## Neurospora crassa NCU04069, 3'(2'),5'-bisphosphate nucleotidase

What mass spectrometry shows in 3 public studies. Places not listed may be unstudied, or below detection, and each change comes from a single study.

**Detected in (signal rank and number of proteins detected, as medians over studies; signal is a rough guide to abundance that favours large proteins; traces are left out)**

- conidia [rank 490 of 3600 (1 study)]
- mycelium [rank 600 of 3600 (1 study)]
- cultured cells [rank 600 of 3200 (2 studies, 550 to 650)]